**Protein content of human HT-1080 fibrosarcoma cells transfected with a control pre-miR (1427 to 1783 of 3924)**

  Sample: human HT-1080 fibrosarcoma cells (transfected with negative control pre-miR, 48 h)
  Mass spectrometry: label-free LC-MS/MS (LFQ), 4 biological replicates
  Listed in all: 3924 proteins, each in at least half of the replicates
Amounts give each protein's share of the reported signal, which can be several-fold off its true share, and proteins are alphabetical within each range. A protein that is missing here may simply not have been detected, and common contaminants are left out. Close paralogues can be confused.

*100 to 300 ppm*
  AASDHPPT
  ABHD10
  ADPRS
  ARHGEF2
  ARPP19
  CAT
  CD47
  CEBPZ
  CHMP5
  CLNS1A
  COLGALT1
  COPS7A
  CRK
  CSK
  CUTA
  DARS2
  DBNL
  DCTN3
  DFFA
  DIABLO
  DNAJB1
  DNPH1
  DRAP1
  DUT
  EDRF1
  EIF1
  FAM98B
  FLNC
  GPD2
  HSPBP1
  IFI16
  ILK
  IPO9
  KRR1
  LAP3
  MAK16
  MAP1LC3B2/MAP1LC3B/MAP1LC3A
  MPDU1
  MTDH
  MTHFD1L
  MTREX
  MXRA7
  MYLK
  NCKAP1
  NDUFA4
  NHP2
  NLE1
  NOA1
  NOB1
  NRDC
  PACSIN2
  PCNP
  PDCD5
  PFDN2
  PGAM5
  PGM1
  PIN1
  PLOD1
  POLR1F
  PPFIBP1
  PPP3R1
  PRPF4
  PSMG1
  PTPA
  PUM3
  RANBP2
  RFC4
  RPP30
  RTN1
  SARS1
  SART1
  SCO1
  SEC23A
  SKIC8
  SNX3
  SPTLC1
  SRSF9
  STK24
  STK26
  TATDN1
  THOP1
  TIGAR
  TMEM167A
  TOR1AIP1
  TPP1
  TPP2
  TRIO
  TRNT1
  TUBG1/TUBG2
  UBA5
  UBE2V2
  UBE2Z
  UCHL5
  VPS4B
  ZMPSTE24

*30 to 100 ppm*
  AARSD1
  ABI1
  ADAR
  AHCYL1/AHCYL2
  AIFM1
  AIP
  AKR7A2
  ALDH1B1
  ANAPC7
  AP1G1
  AP1S1
  AP2A1
  AP2S1
  AP3B1
  AP3D1
  AP3S1
  APOBEC3C
  ARF5
  ARMT1
  ATP1B1
  ATP2B1
  ATP5PD
  ATXN10
  AUP1
  BAG5
  BCAR3
  BLVRA
  BOD1L1
  C11orf68
  CBX1
  CCDC124
  CCDC6
  CDC5L
  CFL2
  CHAMP1
  CHTOP
  CIP2A
  CISD2
  CKAP5
  CLPTM1L
  CNP
  COPS7B
  CSNK2A2
  CSTF1
  CTSZ
  CYFIP1
  DBN1
  DCPS
  DDAH1
  DDB2
  DDX47
  DERL1
  DERL2
  DHX30
  DLAT
  DPH5
  DPM3
  DPP9
  DST
  DYNLL2
  DYNLRB1/DYNLRB2
  DYNLT1
  ECPAS
  EHD2
  ELAC2
  EMG1
  EMP3
  ENO2
  EXOSC2
  EXOSC7
  FADD
  FAR1
  FDFT1
  FMNL1
  GALNT7
  GBF1
  GDI1
  GGCT
  GHITM
  GIGYF2
  GIPC1
  GLG1
  GLOD4
  GMFB
  GNAS
  GNB4
  GNPAT
  GOLIM4
  GORASP2
  GPR108
  GPS1
  GRPEL1
  GSK3B
  GSTK1
  HADH
  HDAC1
  HEATR1
  HEXA
  HGS
  HLA-A
  HMOX2
  HSPA4L
  IARS2
  IDE
  IGBP1
  IGF2R
  IMPA1
  JPT2
  JUP
  KPNA6
  LACTB2
  LARP4
  LLPH
  LRPAP1
  LSG1
  LSM12
  MACF1
  MAT2B
  MBOAT7
  MCAM
  ME1
  MEAK7
  METAP2
  MMS19
  MOGS
  MRI1
  MRPS27
  MRPS28
  MRPS34
  MSH2
  MT-CO1
  MTA2
  MTPN
  MYDGF
  NAT10
  NAXE
  NCAPG
  NCBP2
  NCDN
  NDRG3
  NDUFS2
  NIP7
  NIPSNAP1
  NOC3L
  NOL6
  NOP16
  NOP53
  NRBP1
  NSA2
  NSDHL
  NSF
  NT5DC1
  NTMT1
  NUCB1
  NUP107
  NUP155
  NUP205
  NUP37
  NUTF2
  OGFOD1
  OPA1
  OXSR1
  P3H1
  PAIP1
  PARP4
  PARVA
  PAWR
  PCYT1A
  PDE12
  PDHX
  PDS5A
  PFDN4
  PGM3
  PISD
  PITPNA
  PITRM1
  PLAU
  PLAUR
  POLDIP3
  POLR2E
  POR
  PPIF
  PPM1F
  PPME1
  PPP1R18
  PPP4C
  PRPF40A
  PSAP
  PTPN1
  RAB11B
  RAB18
  RAB3B
  RABGGTA
  RAD21
  RAD23A
  RAE1
  RAP1A
  RAP1GDS1
  RFC2
  RMDN1
  RNMT
  RO60
  RPIA
  RPL26L1
  RPS4Y1
  RRP1
  RSU1
  SAFB2
  SAR1B
  SCFD1
  SDAD1
  SEC23B
  SEH1L
  SERPINB6
  SIGMAR1
  SLC25A1
  SLC25A4
  SLC39A14
  SMARCA5
  SMG8
  SMN1
  SNX2
  SNX5
  SNX6
  SOAT1
  SORD
  SPART
  SRP9
  SRPK1
  SRSF11
  STAT1
  STUB1
  TAX1BP3
  TBC1D15
  TIMM50
  TIMMDC1
  TMA16
  TNPO3
  TOR1AIP2
  TRAPPC3
  TRMT10C
  TRPV2
  TXLNA
  TXNDC9
  UBA3
  UBFD1
  UBQLN1
  UBR4
  UFD1
  USO1
  USP39
  UTP14A
  VAT1
  VMP1
  VPS28
  WDR3
  WDR43
  XPO7
  YTHDF2
  YTHDF3
  ZC3HAV1
  ZPR1